**pfkla – ATP-dependent 6-phosphofructokinase in Danio rerio [E7F9M6]**

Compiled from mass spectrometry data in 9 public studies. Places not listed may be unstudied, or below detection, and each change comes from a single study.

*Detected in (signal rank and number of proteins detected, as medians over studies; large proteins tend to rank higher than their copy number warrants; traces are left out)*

- ventricle  no. 570 of 5000 (1 study)
- atrium  no. 610 of 5300 (1 study)
- PAC2 cells  no. 690 of 6400 (1 study)
- heart atrium  no. 300 of 830 (1 study)
- heart  no. 430 of 1200 (1 study)
- larva  no. 1200 of 6000 (1 study)
- sperm  no. 1300 of 4700 (1 study)
- gastrointestinal tract  no. 890 of 1700 (1 study)
- embryo  no. 2400 of 4600 (2 studies, 200 to 4600)